Rat left supraspinatus muscle lipids 10 days after rotator cuff tear compared with day 0

The supraspinatus tendon was torn surgically in rats, and the left muscle was collected 10 days later or at the time of surgery (day 0). After a tear, the detached muscle retracts and begins to atrophy, with later fatty infiltration. Whole-muscle lipids were compared by reversed-phase LC-MS in negative ion mode.

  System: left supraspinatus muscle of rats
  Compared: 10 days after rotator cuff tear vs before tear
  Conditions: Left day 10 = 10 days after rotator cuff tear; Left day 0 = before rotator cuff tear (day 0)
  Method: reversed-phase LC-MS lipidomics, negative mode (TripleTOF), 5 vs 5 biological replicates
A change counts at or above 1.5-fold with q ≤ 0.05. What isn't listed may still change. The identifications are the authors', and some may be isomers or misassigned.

Of 288 compounds tested, 31 were higher and 25 lower in “Left day 10” than in “Left day 0”.

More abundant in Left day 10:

| name | fold | same direction in | q |
| --- | --- | --- | --- |
| PA 37:4 | 6.2x | 5/5 | 0.04 |
| PE 43:6 | 4.3x | 5/5 | 0.02 |
| PC 34:4 | 4.1x | 5/5 | 7e-05 |
| PS 38:3 | 3.3x | 5/5 | 6e-05 |
| PG 40:8 | 2.9x | 5/5 | 0.01 |
| PG 42:10 | 2.9x | 5/5 | 0.01 |
| PG 44:12 | 2.7x | 5/5 | 0.02 |
| PE P-38:3 | 2.6x | 5/5 | 0.002 |
| PG 40:7 | 2.6x | 5/5 | 0.02 |
| PE P-36:5 | 2.6x | 5/5 | 0.0003 |
| PE 36:5 | 2.4x | 5/5 | 0.002 |
| PC 32:2 | 2.4x | 5/5 | 0.03 |
| PE 36:0 | 2.2x | 5/5 | 0.006 |
| PE P-38:4 | 2.2x | 5/5 | 0.0001 |
| PC 31:0 | 2.1x | 5/5 | 0.05 |
| PS 36:2 | 2x | 5/5 | 0.002 |
| PI 36:2 | 2x | 5/5 | 0.02 |
| PE P-36:0 | 2x | 5/5 | 0.03 |
| PE P-36:4 | 2x | 5/5 | 0.0003 |
| CL 78:9 | 1.9x | 5/5 | 0.04 |
| PS 34:1 | 1.9x | 5/5 | 0.008 |
| PS 38:4 | 1.9x | 5/5 | 0.004 |
| PE 34:3 | 1.8x | 5/5 | 0.02 |
| PS 36:1 | 1.8x | 5/5 | 0.003 |
| PE P-34:3 | 1.8x | 5/5 | 0.02 |
| PG 35:0 | 1.7x | 5/5 | 0.01 |
| PC 42:10 | 1.7x | 5/5 | 0.03 |
| PE 32:1 | 1.6x | 5/5 | 0.03 |
| PE P-40:6 | 1.5x | 5/5 | 0.002 |
| PC 33:2 | 1.5x | 5/5 | 0.04 |
| PS 37:1 | 1.5x | 5/5 | 0.04 |

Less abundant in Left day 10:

| compound | fold | same direction in | q |
| --- | --- | --- | --- |
| CL 76:12 | 3.7x | 5/5 | 0.002 |
| CL 84:15 | 3.2x | 5/5 | 0.02 |
| CL 76:10 | 3.2x | 5/5 | 0.001 |
| PA 42:4 | 3.1x | 5/5 | 0.005 |
| CL 82:15 | 2.5x | 5/5 | 0.0007 |
| CL 82:17 | 2.3x | 5/5 | 0.01 |
| CL 68:0 | 2.3x | 5/5 | 0.02 |
| PG 38:5 | 2.2x | 5/5 | 0.03 |
| CL 76:3 | 2.2x | 5/5 | 0.02 |
| CL 80:7 | 2.2x | 5/5 | 0.0003 |
| CL 78:11 | 2.1x | 5/5 | 0.0007 |
| PG 34:1 | 2.1x | 5/5 | 0.0001 |
| CL 82:9 | 2x | 5/5 | 0.005 |
| CL 76:11 | 2x | 5/5 | 0.02 |
| CL 72:8 | 2x | 5/5 | 0.01 |
| PC 33:3 | 2x | 5/5 | 0.003 |
| CL 80:9 | 2x | 5/5 | 0.002 |
| CL 82:7 | 1.9x | 5/5 | 0.01 |
| PG 34:2 | 1.9x | 5/5 | 0.006 |
| CL 82:8 | 1.8x | 5/5 | 0.0005 |
| CL 76:7 | 1.7x | 5/5 | 0.004 |
| PE 42:10 | 1.6x | 5/5 | 0.04 |
| PS 41:6 | 1.6x | 5/5 | 0.03 |
| CL 72:3 | 1.6x | 5/5 | 0.01 |
| CL 74:3 | 1.6x | 5/5 | 0.02 |

Decreases are dominated by cardiolipins, the signature lipid of the inner mitochondrial membrane, which fits the mitochondrial decline seen in atrophying muscle. Increases are spread over PS, plasmalogen PE and polyunsaturated PG species. Day-0 and day-10 groups are different animals, and injured muscle may also contain scar and inflammatory tissue.